**Arabidopsis thaliana At3g01160, Pre-rRNA-processing ESF1-like protein [AT3G01160]**

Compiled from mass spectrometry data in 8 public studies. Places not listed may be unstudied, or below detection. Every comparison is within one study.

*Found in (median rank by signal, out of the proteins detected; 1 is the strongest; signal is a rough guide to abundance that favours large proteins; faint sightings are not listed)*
seedling | #2500 of 6300 (2 studies, 1500 to 3500)
whole plant | #3500 of 10000 (1 study)
root | #3100 of 6400 (2 studies, 3000 to 3200)

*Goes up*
phosphate vs phosphate-starved [Arabidopsis thaliana suspension cell cultures]: 3-fold (n=4)
phosphite vs phosphate-starved [Arabidopsis thaliana suspension cell cultures]: 1.8-fold (n=4)

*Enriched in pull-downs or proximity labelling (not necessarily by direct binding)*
VRN1-FLAG line #37 IP vs IP in wild type without the transgene [anti-FLAG immunoprecipitates from crosslinked nuclei of Arabidopsis thaliana seedlings]: 7-fold (n=2)
ACINUSΔRSB-TurboID vs TurboID-YFP control [streptavidin pull-downs from 10-day-old Arabidopsis thaliana seedlings]: quantified only in ACINUS ΔRSB-TurboID (n=3)

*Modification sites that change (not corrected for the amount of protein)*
S134 phosphorylation (AT3G01160): phosphite vs phosphate-starved [Arabidopsis thaliana suspension cell cultures]: 2.3-fold higher (n=3)
S138 phosphorylation (AT3G01160): phosphite vs phosphate-starved [Arabidopsis thaliana suspension cell cultures]: 1.9-fold higher (n=3)